# Arabidopsis thaliana Protein RTF1 homolog (VIP5)

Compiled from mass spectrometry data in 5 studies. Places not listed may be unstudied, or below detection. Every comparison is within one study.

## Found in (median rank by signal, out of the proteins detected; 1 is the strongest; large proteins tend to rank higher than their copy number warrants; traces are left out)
whole plant [#2200 of 10000 (1 study)]
seed [#4500 of 7800 (1 study)]

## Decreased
nitrogen starvation vs control with nitrogen, in atg5 knockout [Arabidopsis thaliana plants]: quantified only in atg5 control (n=4)

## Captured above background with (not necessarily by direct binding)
ACINUS-TurboID vs TurboID-YFP control [streptavidin pull-downs from 10-day-old Arabidopsis thaliana seedlings]: 5.8x (n=3)
PININ-TurboID vs TurboID-YFP control [streptavidin pull-downs from 10-day-old Arabidopsis thaliana seedlings]: 10x (n=3)
SR45-TurboID vs TurboID-YFP control [streptavidin pull-downs from 10-day-old Arabidopsis thaliana seedlings]: 11x (n=3)
RSB-TurboID pull-down vs YFP-TurboID control [streptavidin pull-downs from biotin-treated Arabidopsis thaliana seedlings expressing TurboID fusions]: 14x (n=3)